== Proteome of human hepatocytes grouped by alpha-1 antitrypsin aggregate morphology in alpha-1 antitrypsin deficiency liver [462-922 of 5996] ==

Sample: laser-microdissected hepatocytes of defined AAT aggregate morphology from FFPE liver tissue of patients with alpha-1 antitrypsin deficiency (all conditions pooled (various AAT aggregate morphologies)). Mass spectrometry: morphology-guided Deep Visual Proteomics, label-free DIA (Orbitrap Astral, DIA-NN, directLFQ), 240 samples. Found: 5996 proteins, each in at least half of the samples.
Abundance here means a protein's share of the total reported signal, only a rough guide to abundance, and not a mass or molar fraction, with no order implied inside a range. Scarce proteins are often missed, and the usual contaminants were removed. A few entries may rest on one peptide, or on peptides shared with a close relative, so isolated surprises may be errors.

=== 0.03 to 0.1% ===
Alpha-aminoadipic semialdehyde synthase, mitochondrial (AASS) [Q9UDR5]; Acyl-coenzyme A synthetase ACSM3, mitochondrial (ACSM3) [Q53FZ2]; Alcohol dehydrogenase class-3 (ADH5) [P11766]; Guanidino acid hydrolase, mitochondrial (AGMAT) [Q9BSE5]; Fructose-bisphosphate aldolase A (ALDOA) [P04075]; Probable imidazolonepropionase (AMDHD1) [Q96NU7]; Acylamino-acid-releasing enzyme (APEH) [P13798]; Coatomer subunit delta (ARCN1) [P48444]; Aspartate dehydrogenase domain-containing protein (ASPDH) [A6ND91]; ATP synthase F(0) complex subunit g, mitochondrial (ATP5MG) [O75964]; Caldesmon (CALD1) [Q05682]; Choline dehydrogenase, mitochondrial (CHDH) [Q8NE62]; Citramalyl-CoA lyase, mitochondrial (CLYBL) [Q8N0X4]; Cytochrome c oxidase subunit 6C (COX6C) [P09669].
Catenin alpha-1 (CTNNA1) [P35221]; Cytochrome c (CYCS) [P99999]; Spliceosome RNA helicase DDX39B (DDX39B) [Q13838]; Enoyl-CoA delta isomerase 2 (ECI2) [O75521]; Eukaryotic translation initiation factor 3 subunit A (EIF3A) [Q14152]; Endoplasmic reticulum aminopeptidase 1 (ERAP1) [Q9NZ08]; Oxaloacetate tautomerase FAHD1, mitochondrial (FAHD1) [Q6P587]; Fibrinogen beta chain (FGB) [P02675]; Galactokinase (GALK1) [P51570]; Stalled ribosome sensor GCN1 (GCN1) [Q92616]; Guanine deaminase (GDA) [Q9Y2T3]; Glutathione reductase, mitochondrial (GSR) [P00390]; 3-hydroxyanthranilate 3,4-dioxygenase (HAAO) [P46952]; Hemoglobin subunit gamma-1 (HBG1) [P69891].
Hydroxymethylglutaryl-CoA synthase, cytoplasmic (HMGCS1) [Q01581]; 17-beta-hydroxysteroid dehydrogenase type 2 (HSD17B2) [P37059]; Isoleucine--tRNA ligase, cytoplasmic (IARS1) [P41252]; Isochorismatase domain-containing protein 1 (ISOC1) [Q96CN7]; Mannose-binding protein C (MBL2) [P11226]; Myosin-10 (MYH10) [P35580]; Alpha-soluble NSF attachment protein (NAPA) [P54920]; Nucleobindin-1 (NUCB1) [Q02818]; Parkinson disease protein 7 (PARK7) [Q99497]; Phosphoenolpyruvate carboxykinase, cytosolic [GTP] (PCK1) [P35558]; Programmed cell death 6-interacting protein (PDCD6IP) [Q8WUM4]; Pyruvate dehydrogenase E1 component subunit alpha, somatic form, mitochondrial (PDHA1) [P08559]; Membrane-associated progesterone receptor component 2 (PGRMC2) [O15173]; D-3-phosphoglycerate dehydrogenase (PHGDH) [O43175].
Pyruvate kinase PKM (PKM) [P14618]; Proteasome subunit alpha type-2 (PSMA2) [P25787]; Proteasome subunit beta type-2 (PSMB2) [P49721]; 26S proteasome regulatory subunit 4 (PSMC1) [P62191]; 26S proteasome regulatory subunit 7 (PSMC2) [P35998]; Proteasome activator complex subunit 2 (PSME2) [Q9UL46]; Prostaglandin reductase 1 (PTGR1) [Q14914]; Large ribosomal subunit protein eL15 (RPL15) [P61313]; Small ribosomal subunit protein uS11 (RPS14) [P62263]; Small ribosomal subunit protein uS8 (RPS15A) [P62244]; Small ribosomal subunit protein eS25 (RPS25) [P62851]; Small ribosomal subunit protein eS7 (RPS7) [P62081]; Vesicle-trafficking protein SEC22b (SEC22B) [O75396]; Translocon-associated protein subunit delta (SSR4) [P51571].
Signal transducer and activator of transcription 1-alpha/beta (STAT1) [P42224]; Starch-binding domain-containing protein 1 (STBD1) [O95210]; Stress-induced-phosphoprotein 1 (STIP1) [P31948]; Syntaxin-binding protein 2 (STXBP2) [Q15833]; Succinate--CoA ligase [ADP/GDP-forming] subunit alpha, mitochondrial (SUCLG1) [P53597]; Transforming growth factor-beta-induced protein ig-h3 (TGFBI) [Q15582]; Transmembrane emp24 domain-containing protein 10 (TMED10) [P49755]; Thiol S-methyltransferase TMT1A (TMT1A) [Q9H8H3]; Tenascin (TNC) [P24821]; Tenascin-X (TNXB) [P22105]; Tropomyosin alpha-3 chain (TPM3) [P06753]; Tropomyosin alpha-4 chain (TPM4) [P67936]; General vesicular transport factor p115 (USO1) [O60763].

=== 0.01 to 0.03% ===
APOBEC1 complementation factor (A1CF) [Q9NQ94]; Bile salt export pump (ABCB11) [O95342]; Acetyl-CoA carboxylase 1 (ACACA) [Q13085]; Acyl-CoA dehydrogenase family member 10 (ACAD10) [Q6JQN1]; Complex I assembly factor ACAD9, mitochondrial (ACAD9) [Q9H845]; ATP-citrate synthase (ACLY) [P53396]; Acyl-coenzyme A thioesterase 13 (ACOT13) [Q9NPJ3]; Peroxisomal acyl-coenzyme A oxidase 3 (ACOX3) [O15254]; Actin-related protein 2 (ACTR2) [P61160]; Acireductone dioxygenase (ADI1) [Q9BV57]; Adenylosuccinate synthetase isozyme 1 (ADSS1) [Q8N142]; Mitochondrial inner membrane m-AAA protease component AFG3L2 (AFG3L2) [Q9Y4W6]; Alanine--glyoxylate aminotransferase 2, mitochondrial (AGXT2) [Q9BYV1].
Adenylate kinase isoenzyme 1 (AK1) [P00568]; Aldo-keto reductase family 1 member D1 (AKR1D1) [P51857]; Aflatoxin B1 aldehyde reductase member 2 (AKR7A2) [O43488]; Aflatoxin B1 aldehyde reductase member 4 (AKR7L) [Q8NHP1]; Delta-aminolevulinic acid dehydratase (ALAD) [P13716]; Alpha-methylacyl-CoA racemase (AMACR) [Q9UHK6]; Aminopeptidase N (ANPEP) [P15144]; AP-1 complex subunit beta-1 (AP1B1) [Q10567]; AP-2 complex subunit alpha-1 (AP2A1) [O95782]; AP-2 complex subunit alpha-2 (AP2A2) [O94973]; AP-2 complex subunit beta (AP2B1) [P63010]; Serum amyloid P-component (APCS) [P02743]; Apolipoprotein A-I (APOA1) [P02647].
Apolipoprotein C-III (APOC3) [P02656]; Apolipoprotein E (APOE) [P02649]; Apolipoprotein L2 (APOL2) [Q9BQE5]; ADP-ribosylation factor 6 (ARF6) [P62330]; Rho GTPase-activating protein 1 (ARHGAP1) [Q07960]; Rho GDP-dissociation inhibitor 1 (ARHGDIA) [P52565]; Actin-related protein 2/3 complex subunit 2 (ARPC2) [O15144]; Actin-related protein 2/3 complex subunit 4 (ARPC4) [P59998]; Acid ceramidase (ASAH1) [Q13510]; Asialoglycoprotein receptor 1 (ASGR1) [P07306]; 60 kDa lysophospholipase (ASPG) [Q86U10]; ATPase family AAA domain-containing protein 3A (ATAD3A) [Q9NVI7]; Atlastin-3 (ATL3) [Q6DD88].
Sodium/potassium-transporting ATPase subunit beta-1 (ATP1B1) [P05026]; V-type proton ATPase catalytic subunit A (ATP6V1A) [P38606]; Methylglutaconyl-CoA hydratase, mitochondrial (AUH) [Q13825]; B-cell receptor-associated protein 31 (BCAP31) [P51572]; S-methylmethionine--homocysteine S-methyltransferase BHMT2 (BHMT2) [Q9H2M3]; Serine hydrolase BPHL (BPHL) [Q86WA6]; Complement component 1 Q subcomponent-binding protein, mitochondrial (C1QBP) [Q07021]; Carbonic anhydrase 1 (CA1) [P00915]; Calumenin (CALU) [O43852]; Adenylyl cyclase-associated protein 1 (CAP1) [Q01518]; Calpain small subunit 1 (CAPNS1) [P04632]; F-actin-capping protein subunit alpha-1 (CAPZA1) [P52907]; F-actin-capping protein subunit beta (CAPZB) [P47756].
Calcium-regulated heat-stable protein 1 (CARHSP1) [Q9Y2V2]; Carbonyl reductase [NADPH] 3 (CBR3) [O75828]; 3-oxoacyl-[acyl-carrier-protein] reductase (CBR4) [Q8N4T8]; T-complex protein 1 subunit delta (CCT4) [P50991]; T-complex protein 1 subunit epsilon (CCT5) [P48643]; T-complex protein 1 subunit zeta (CCT6A) [P40227]; Cofilin-1 (CFL1) [P23528]; Cingulin (CGN) [Q9P2M7]; MICOS complex subunit MIC19 (CHCHD3) [Q9NX63]; ATP-dependent clpX-like chaperone, mitochondrial (CLPX) [O76031]; Bifunctional coenzyme A synthase (COASY) [Q13057]; Collagen alpha-1(XII) chain (COL12A1) [Q99715]; Collagen alpha-1(XIV) chain (COL14A1) [Q05707].
Collagen alpha-1(XVIII) chain (COL18A1) [P39060]; Collagen alpha-2(IV) chain (COL4A2) [P08572]; Collagen alpha-1(VI) chain (COL6A1) [P12109]; Collagen alpha-2(VI) chain (COL6A2) [P12110]; Coatomer subunit gamma-1 (COPG1) [Q9Y678]; Cytochrome c oxidase subunit 7A2, mitochondrial (COX7A2) [P14406]; Oxygen-dependent coproporphyrinogen-III oxidase, mitochondrial (CPOX) [P36551]; Exportin-2 (CSE1L) [P55060]; Cystatin-B (CSTB) [P04080]; Catenin beta-1 (CTNNB1) [P35222]; Cathepsin Z (CTSZ) [Q9UBR2]; Cytochrome c1, heme protein, mitochondrial (CYC1) [P08574]; Cytochrome P450 2B6 (CYP2B6) [P20813].
Cytochrome P450 2C8 (CYP2C8) [P10632]; Dolichyl-diphosphooligosaccharide--protein glycosyltransferase subunit DAD1 (DAD1) [P61803]; D-amino-acid oxidase (DAO) [P14920]; Aspartate--tRNA ligase, cytoplasmic (DARS1) [P14868]; Acyl-CoA-binding protein (DBI) [P07108]; Lipoamide acyltransferase component of branched-chain alpha-keto acid dehydrogenase complex, mitochondrial (DBT) [P11182]; N(G),N(G)-dimethylarginine dimethylaminohydrolase 1 (DDAH1) [O94760]; ATP-dependent RNA helicase DDX1 (DDX1) [Q92499]; Probable ATP-dependent RNA helicase DDX17 (DDX17) [Q92841]; ATP-dependent RNA helicase DDX3X (DDX3X) [O00571]; Dehydrogenase/reductase SDR family member 4 (DHRS4) [Q9BTZ2]; Dehydrogenase/reductase SDR family member 7 (DHRS7) [Q9Y394]; ATP-dependent RNA helicase A (DHX9) [Q08211].
Protein diaphanous homolog 1 (DIAPH1) [O60610]; Dihydrolipoyllysine-residue acetyltransferase component of pyruvate dehydrogenase complex, mitochondrial (DLAT) [P10515]; Dihydrolipoyl dehydrogenase, mitochondrial (DLD) [P09622]; Dynamin-2 (DNM2) [P50570]; Dipeptidyl peptidase 3 (DPP3) [Q9NY33]; Dihydropyrimidinase-related protein 2 (DPYSL2) [Q16555]; Ethylmalonyl-CoA decarboxylase (ECHDC1) [Q9NTX5]; Enoyl-CoA hydratase domain-containing protein 3, mitochondrial (ECHDC3) [Q96DC8]; Elongation factor 1-beta (EEF1B2) [P24534]; EH domain-containing protein 4 (EHD4) [Q9H223]; Eukaryotic translation initiation factor 2 subunit 1 (EIF2S1) [P05198]; Eukaryotic translation initiation factor 3 subunit B (EIF3B) [P55884]; Eukaryotic translation initiation factor 3 subunit C (EIF3C) [Q99613].
Eukaryotic translation initiation factor 3 subunit L (EIF3L) [Q9Y262]; EMILIN-1 (EMILIN1) [Q9Y6C2]; Echinoderm microtubule-associated protein-like 4 (EML4) [Q9HC35]; Beta-enolase (ENO3) [P13929]; Bifunctional glutamate/proline--tRNA ligase (EPRS1) [P07814]; Erlin-2 (ERLIN2) [O94905]; ERO1-like protein alpha (ERO1A) [Q96HE7]; S-formylglutathione hydrolase (ESD) [P10768]; Extended synaptotagmin-1 (ESYT1) [Q9BSJ8]; Constitutive coactivator of PPAR-gamma-like protein 1 (FAM120A) [Q9NZB2]; Fibrillin-1 (FBN1) [P35555]; NADPH:adrenodoxin oxidoreductase, mitochondrial (FDXR) [P22570]; Ferrochelatase, mitochondrial (FECH) [P22830].
Fermitin family homolog 2 (FERMT2) [Q96AC1]; Peptidyl-prolyl cis-trans isomerase FKBP2 (FKBP2) [P26885]; Peptidyl-prolyl cis-trans isomerase FKBP3 (FKBP3) [Q00688]; Flotillin-2 (FLOT2) [Q14254]; Lysosomal alpha-glucosidase (GAA) [P10253]; UDP-glucose 4-epimerase (GALE) [Q14376]; Polypeptide N-acetylgalactosaminyltransferase 2 (GALNT2) [Q10471]; Guanidinoacetate N-methyltransferase (GAMT) [Q14353]; Glycine--tRNA ligase (GARS1) [P41250]; Trifunctional purine biosynthetic protein adenosine-3 (GART) [P22102]; Glutamine amidotransferase-like class 1 domain-containing protein 3, mitochondrial (GATD3) [P0DPI2]; Glutaryl-CoA dehydrogenase, mitochondrial (GCDH) [Q92947]; Glutamate--cysteine ligase catalytic subunit (GCLC) [P48506].
Elongation factor G, mitochondrial (GFM1) [Q96RP9]; GDP-L-fucose synthase (GFUS) [Q13630]; Vitamin K-dependent gamma-carboxylase (GGCX) [P38435]; Glycerol kinase (GK) [P32189]; Lactoylglutathione lyase (GLO1) [Q04760]; Glyoxalase domain-containing protein 4 (GLOD4) [Q9HC38]; Glutaminase liver isoform, mitochondrial (GLS2) [Q9UI32]; Glycine N-acyltransferase-like protein 1 (GLYATL1) [Q969I3]; Mannose-1-phosphate guanylyltransferase regulatory subunit alpha (GMPPA) [Q96IJ6]; Guanine nucleotide-binding protein G(i) subunit alpha-2 (GNAI2) [P04899]; Guanine nucleotide-binding protein G(I)/G(S)/G(T) subunit beta-2 (GNB2) [P62879]; Glycine N-methyltransferase (GNMT) [Q14749]; Glutathione peroxidase 1 (GPX1) [P07203].
Glutathione peroxidase 2 (GPX2) [P18283]; Glutathione synthetase (GSS) [P48637]; Glutathione S-transferase Mu 1 (GSTM1) [P09488]; Glutathione S-transferase theta-1 (GSTT1) [P30711]; Maleylacetoacetate isomerase (GSTZ1) [O43708]; Hydroxyacylglutathione hydrolase, mitochondrial (HAGH) [Q16775]; Hemoglobin subunit delta (HBD) [P02042]; Heme-binding protein 1 (HEBP1) [Q9NRV9]; Beta-hexosaminidase subunit alpha (HEXA) [P06865]; Beta-hexosaminidase subunit beta (HEXB) [P07686]; 3-hydroxyisobutyrate dehydrogenase, mitochondrial (HIBADH) [P31937]; Adenosine 5'-monophosphoramidase HINT2 (HINT2) [Q9BX68]; HLA class I histocompatibility antigen, A alpha chain (HLA-A) [P04439].
Histamine N-methyltransferase (HNMT) [P50135]; Heterogeneous nuclear ribonucleoprotein A3 (HNRNPA3) [P51991]; Heterogeneous nuclear ribonucleoprotein A/B (HNRNPAB) [Q99729]; Heterogeneous nuclear ribonucleoprotein D0 (HNRNPD) [Q14103]; Heterogeneous nuclear ribonucleoprotein U (HNRNPU) [Q00839]; Heterochromatin protein 1-binding protein 3 (HP1BP3) [Q5SSJ5]; Very-long-chain 3-oxoacyl-CoA reductase (HSD17B12) [Q53GQ0]; (3R)-3-hydroxyacyl-CoA dehydrogenase (HSD17B8) [Q92506]; Heat shock-related 70 kDa protein 2 (HSPA2) [P54652]; Heat shock 70 kDa protein 4 (HSPA4) [P34932]; Protein HTATIP2 (HTATIP2) [Q9BUP3]; Insulin-degrading enzyme (IDE) [P14735]; Isocitrate dehydrogenase [NAD] subunit alpha, mitochondrial (IDH3A) [P50213].
Immunoglobulin heavy constant mu (IGHM) [P01871]; Immunoglobulin kappa constant (IGKC) [P01834]; Interleukin enhancer-binding factor 3 (ILF3) [Q12906]; Ras GTPase-activating-like protein IQGAP1 (IQGAP1) [P46940]; Isochorismatase domain-containing protein 2 (ISOC2) [Q96AB3]; Integrin alpha-1 (ITGA1) [P56199]; Inositol 1,4,5-trisphosphate-gated calcium channel ITPR2 (ITPR2) [Q14571]; Junction plakoglobin (JUP) [P14923]; Katanin p60 ATPase-containing subunit A-like 2 (KATNAL2) [Q8IYT4]; Ketohexokinase (KHK) [P50053]; Kynurenine 3-monooxygenase (KMO) [O15229]; Importin subunit beta-1 (KPNB1) [Q14974]; Keratin, type II cytoskeletal 7 (KRT7) [P08729].
Kinectin (KTN1) [Q86UP2]; Serine beta-lactamase-like protein LACTB, mitochondrial (LACTB) [P83111]; Leucine--tRNA ligase, cytoplasmic (LARS1) [Q9P2J5]; Plastin-2 (LCP1) [P13796]; Probable D-lactate dehydrogenase, mitochondrial (LDHD) [Q86WU2]; Galectin-3-binding protein (LGALS3BP) [Q08380]; Lamin-B1 (LMNB1) [P20700]; Leucine-rich repeat-containing protein 47 (LRRC47) [Q8N1G4]; Lanosterol synthase (LSS) [P48449]; Leukotriene A-4 hydrolase (LTA4H) [P09960]; Lumican (LUM) [P51884]; Microtubule-actin cross-linking factor 1, isoforms 1/2/3/4/5 (MACF1) [Q9UPN3]; Core histone macro-H2A.1 (MACROH2A1) [O75367].
Microtubule-associated protein 4 (MAP4) [P27816]; Methionine adenosyltransferase 2 subunit beta (MAT2B) [Q9NZL9]; Glutathione S-transferase 3, mitochondrial (MGST3) [O14880]; Melanoma inhibitory activity protein 2 (MIA2) [Q96PC5]; Transport and Golgi organization protein 1 homolog (MIA3) [Q5JRA6]; Macrophage migration inhibitory factor (MIF) [P14174]; Malonyl-CoA decarboxylase, mitochondrial (MLYCD) [O95822]; ATP synthase F(0) complex subunit a (MT-ATP6) [P00846]; Protein LYRIC (MTDH) [Q86UE4]; 5-formyltetrahydrofolate cyclo-ligase (MTHFS) [P49914]; Myeloid-derived growth factor (MYDGF) [Q969H8]; Myosin regulatory light chain 12B (MYL12B/MYL12A) [O14950]; Myosin light polypeptide 6 (MYL6) [P60660].
Myosin regulatory light polypeptide 9 (MYL9) [P24844]; Unconventional myosin-XVIIIa (MYO18A) [Q92614]; Unconventional myosin-Ic (MYO1C) [O00159]; Asparagine--tRNA ligase, cytoplasmic (NARS1) [O43776]; BOS complex subunit NCLN (NCLN) [Q969V3]; NADH dehydrogenase [ubiquinone] 1 alpha subcomplex subunit 13 (NDUFA13) [Q9P0J0]; Cytochrome c oxidase subunit NDUFA4 (NDUFA4) [O00483]; NADH dehydrogenase [ubiquinone] 1 alpha subcomplex subunit 9, mitochondrial (NDUFA9) [Q16795]; NADH dehydrogenase [ubiquinone] iron-sulfur protein 2, mitochondrial (NDUFS2) [O75306]; NADH dehydrogenase [ubiquinone] iron-sulfur protein 8, mitochondrial (NDUFS8) [O00217]; NADH dehydrogenase [ubiquinone] flavoprotein 1, mitochondrial (NDUFV1) [P49821]; NADH dehydrogenase [ubiquinone] flavoprotein 2, mitochondrial (NDUFV2) [P19404]; Na(+)/H(+) exchange regulatory cofactor NHE-RF1 (NHERF1) [O14745].
Protein NipSnap homolog 1 (NIPSNAP1) [Q9BPW8]; Protein NipSnap homolog 3A (NIPSNAP3A) [Q9UFN0]; Neurolysin, mitochondrial (NLN) [Q9BYT8]; Non-POU domain-containing octamer-binding protein (NONO) [Q15233]; Puromycin-sensitive aminopeptidase (NPEPPS) [P55786]; Vesicle-fusing ATPase (NSF) [P46459]; NSFL1 cofactor p47 (NSFL1C) [Q9UNZ2]; Nuclear migration protein nudC (NUDC) [Q9Y266]; 2-oxoglutarate dehydrogenase-like, mitochondrial (OGDHL) [Q9ULD0]; Obg-like ATPase 1 (OLA1) [Q9NTK5]; 5-oxoprolinase (OPLAH) [O14841]; Proliferation-associated protein 2G4 (PA2G4) [Q9UQ80]; Bifunctional 3'-phosphoadenosine 5'-phosphosulfate synthase 2 (PAPSS2) [O95340].
Pterin-4-alpha-carbinolamine dehydratase (PCBD1) [P61457]; Poly(rC)-binding protein 1 (PCBP1) [Q15365]; Prenylcysteine oxidase 1 (PCYOX1) [Q9UHG3]; Ethanolamine-phosphate cytidylyltransferase (PCYT2) [Q99447]; Pyruvate dehydrogenase E1 component subunit beta, mitochondrial (PDHB) [P11177]; PDZ and LIM domain protein 1 (PDLIM1) [O00151]; PDZ and LIM domain protein 5 (PDLIM5) [Q96HC4]; Xaa-Pro dipeptidase (PEPD) [P12955]; Phosphorylase b kinase regulatory subunit alpha, liver isoform (PHKA2) [P46019]; Phosphorylase b kinase regulatory subunit beta (PHKB) [Q93100]; Glucosaminyl-phosphatidylinositol-acyltransferase PIGW (PIGW) [Q7Z7B1]; Presequence protease, mitochondrial (PITRM1) [Q5JRX3]; Purine nucleoside phosphorylase (PNP) [P00491].
Pyridoxine-5'-phosphate oxidase (PNPO) [Q9NVS9]; Polymerase delta-interacting protein 2 (POLDIP2) [Q9Y2S7]; Serum paraoxonase/arylesterase 1 (PON1) [P27169]; Inorganic pyrophosphatase (PPA1) [Q15181]; Inorganic pyrophosphatase 2, mitochondrial (PPA2) [Q9H2U2]; Periplakin (PPL) [O60437]; Serine/threonine-protein phosphatase 2A 65 kDa regulatory subunit A alpha isoform (PPP2R1A) [P30153]; Peroxiredoxin-2 (PRDX2) [P32119]; 5'-AMP-activated protein kinase catalytic subunit alpha-1 (PRKAA1) [Q13131]; 5'-AMP-activated protein kinase subunit gamma-1 (PRKAG1) [P54619]; Hydroxyproline dehydrogenase (PRODH2) [Q9UF12]; Pre-mRNA-processing-splicing factor 8 (PRPF8) [Q6P2Q9]; Proteasome subunit alpha type-1 (PSMA1) [P25786].
Proteasome subunit alpha type-3 (PSMA3) [P25788]; Proteasome subunit beta type-1 (PSMB1) [P20618]; Proteasome subunit beta type-3 (PSMB3) [P49720]; Proteasome subunit beta type-6 (PSMB6) [P28072]; 26S proteasome regulatory subunit 6A (PSMC3) [P17980]; 26S proteasome regulatory subunit 6B (PSMC4) [P43686]; 26S proteasome regulatory subunit 8 (PSMC5) [P62195]; 26S proteasome non-ATPase regulatory subunit 1 (PSMD1) [Q99460]; 26S proteasome non-ATPase regulatory subunit 11 (PSMD11) [O00231]; 26S proteasome non-ATPase regulatory subunit 12 (PSMD12) [O00232]; 26S proteasome non-ATPase regulatory subunit 13 (PSMD13) [Q9UNM6]; 26S proteasome non-ATPase regulatory subunit 2 (PSMD2) [Q13200]; 26S proteasome non-ATPase regulatory subunit 6 (PSMD6) [Q15008].
Polypyrimidine tract-binding protein 1 (PTBP1) [P26599]; Peroxisomal membrane protein 2 (PXMP2) [Q9NR77]; Glutamine--tRNA ligase (QARS1) [P47897]; Dihydropteridine reductase (QDPR) [P09417]; Ras-related protein Rab-11B (RAB11B) [Q15907]; Ras-related protein Rab-14 (RAB14) [P61106]; Ras-related protein Rab-2A (RAB2A) [P61019]; Ras-related protein Rab-33B (RAB33B) [Q9H082]; Ras-related protein Rab-5C (RAB5C) [P51148]; Ras-related protein Rab-6A (RAB6A) [P20340]; UV excision repair protein RAD23 homolog B (RAD23B) [P54727]; GTP-binding nuclear protein Ran (RAN) [P62826]; Ras-related protein Rap-1b (RAP1B) [P61224].
RNA-binding motif protein, X chromosome (RBMX) [P38159]; Retinol-binding protein 1 (RBP1) [P09455]; Reticulocalbin-1 (RCN1) [Q15293]; Radixin (RDX) [P35241]; Receptor expression-enhancing protein 6 (REEP6) [Q96HR9]; All-trans-retinol 13,14-reductase (RETSAT) [Q6NUM9]; Regucalcin (RGN) [Q15493]; Regulator of microtubule dynamics protein 3 (RMDN3) [Q96TC7]; E3 ubiquitin-protein ligase RNF213 (RNF213) [Q63HN8]; Ribonuclease inhibitor (RNH1) [P13489]; Large ribosomal subunit protein uL13 (RPL13A) [P40429]; Large ribosomal subunit protein eL14 (RPL14) [P50914]; Large ribosomal subunit protein eL22 (RPL22) [P35268].
Large ribosomal subunit protein uL23 (RPL23A) [P62750]; Large ribosomal subunit protein eL29 (RPL29) [P47914]; Large ribosomal subunit protein uL3 (RPL3) [P39023]; Large ribosomal subunit protein eL34 (RPL34) [P49207]; Large ribosomal subunit protein eL38 (RPL38) [P63173]; Large ribosomal subunit protein uL30 (RPL7) [P18124]; Large ribosomal subunit protein uL2 (RPL8) [P62917]; Large ribosomal subunit protein uL10 (RPLP0) [P05388]; Large ribosomal subunit protein P2 (RPLP2) [P05387]; Small ribosomal subunit protein uS5 (RPS2) [P15880]; Small ribosomal subunit protein uS10 (RPS20) [P60866]; Small ribosomal subunit protein eS28 (RPS28) [P62857]; Small ribosomal subunit protein eS1 (RPS3A) [P61247].
Small ribosomal subunit protein eS8 (RPS8) [P62241]; RNA-splicing ligase RtcB homolog (RTCB) [Q9Y3I0]; Protein S100-P (S100P) [P25815]; Small COPII coat GTPase SAR1B (SAR1B) [Q9Y6B6]; Serine--tRNA ligase, cytoplasmic (SARS1) [P49591]; Scavenger receptor class B member 1 (SCARB1) [Q8WTV0]; Lysosome membrane protein 2 (SCARB2) [Q14108]; Serine dehydratase-like (SDSL) [Q96GA7]; Signal peptidase complex catalytic subunit SEC11A (SEC11A) [P67812]; Protein transport protein Sec24C (SEC24C) [P53992]; Protein transport protein Sec61 subunit beta (SEC61B) [P60468]; Alpha-1-antichymotrypsin (SERPINA3) [P01011]; Leukocyte elastase inhibitor (SERPINB1) [P30740].
Serpin B6 (SERPINB6) [P35237]; Antithrombin-III (SERPINC1) [P01008]; Plasma protease C1 inhibitor (SERPING1) [P05155]; Serpin H1 (SERPINH1) [P50454]; Splicing factor 3B subunit 3 (SF3B3) [Q15393]; Splicing factor, proline- and glutamine-rich (SFPQ) [P23246]; Tricarboxylate transport protein, mitochondrial (SLC25A1) [P53007]; Mitochondrial dicarboxylate carrier (SLC25A10) [Q9UBX3]; Mitochondrial 2-oxoglutarate/malate carrier protein (SLC25A11) [Q02978]; Mitochondrial glutamate carrier 2 (SLC25A18) [Q9H1K4]; Mitochondrial carnitine/acylcarnitine carrier protein (SLC25A20) [O43772]; ADP/ATP translocase 1 (SLC25A4) [P12235]; Solute carrier family 2, facilitated glucose transporter member 2 (SLC2A2) [P11168].
U5 small nuclear ribonucleoprotein 200 kDa helicase (SNRNP200) [O75643]; Superoxide dismutase [Cu-Zn] (SOD1) [P00441]; Sorbin and SH3 domain-containing protein 2 (SORBS2) [O94875]; Sepiapterin reductase (SPR) [P35270]; Spectrin beta chain, non-erythrocytic 2 (SPTBN2) [O15020]; Signal recognition particle receptor subunit alpha (SRPRA) [P08240]; Single-stranded DNA-binding protein, mitochondrial (SSBP1) [Q04837]; Translocon-associated protein subunit alpha (SSR1) [P43307]; Hsc70-interacting protein (ST13) [P50502]; START domain-containing protein 10 (STARD10) [Q9Y365]; Signal transducer and activator of transcription 2 (STAT2) [P52630]; Metalloreductase STEAP3 (STEAP3) [Q658P3]; Stomatin (STOM) [P27105].
Stomatin-like protein 2, mitochondrial (STOML2) [Q9UJZ1]; Dolichyl-diphosphooligosaccharide--protein glycosyltransferase subunit STT3A (STT3A) [P46977]; Activated RNA polymerase II transcriptional coactivator p15 (SUB1) [P53999]; Inactive C-alpha-formylglycine-generating enzyme 2 (SUMF2) [Q8NBJ7]; Surfeit locus protein 4 (SURF4) [O15260]; Heterogeneous nuclear ribonucleoprotein Q (SYNCRIP) [O60506]; Transgelin (TAGLN) [Q01995]; Threonine--tRNA ligase, mitochondrial (TARS2) [Q9BW92]; T-complex protein 1 subunit alpha (TCP1) [P17987]; Protein TFG (TFG) [Q92734]; tRNA (guanine(6)-N(2))-methyltransferase THUMP3 (THUMPD3) [Q9BV44]; Mitochondrial import inner membrane translocase subunit Tim13 (TIMM13) [Q9Y5L4]; Transketolase (TKT) [P29401].
Transmembrane emp24 domain-containing protein 1 (TMED1) [Q13445]; Transmembrane protein 33 (TMEM33) [P57088]; 182 kDa tankyrase-1-binding protein (TNKS1BP1) [Q9C0C2]; Mitochondrial import receptor subunit TOM70 (TOMM70) [O94826]; Thiopurine S-methyltransferase (TPMT) [P51580]; Tripeptidyl-peptidase 2 (TPP2) [P29144]; Tetratricopeptide repeat protein 38 (TTC38) [Q5R3I4]; Tubulin beta-2A chain (TUBB2A) [Q13885]; Thioredoxin domain-containing protein 17 (TXNDC17) [Q9BRA2]; Ubiquitin-conjugating enzyme E2 variant 2 (UBE2V2) [Q15819]; E3 ubiquitin-protein ligase UBR4 (UBR4) [Q5T4S7]; E3 UFM1-protein ligase 1 (UFL1) [O94874]; Beta-ureidopropionase (UPB1) [Q9UBR1].
Regulator of nonsense transcripts 1 (UPF1) [Q92900]; Cytochrome b-c1 complex subunit 7 (UQCRB) [P14927]; Cytochrome b-c1 complex subunit 1, mitochondrial (UQCRC1) [P31930]; Ubiquitin carboxyl-terminal hydrolase 14 (USP14) [P54578]; Ubiquitin carboxyl-terminal hydrolase 5 (USP5) [P45974]; Ubiquitin carboxyl-terminal hydrolase 9X (USP9X) [Q93008]; Vesicle-associated membrane protein-associated protein A (VAPA) [Q9P0L0]; Non-selective voltage-gated ion channel VDAC2 (VDAC2) [P45880]; Vacuolar protein sorting-associated protein 35 (VPS35) [Q96QK1]; Vitronectin (VTN) [P04004]; X-ray repair cross-complementing protein 5 (XRCC5) [P13010]; Tyrosine--tRNA ligase, cytoplasmic (YARS1) [P54577]; Y-box-binding protein 1 (YBX1) [P67809].
14-3-3 protein beta/alpha (YWHAB) [P31946]; 14-3-3 protein gamma (YWHAG) [P61981].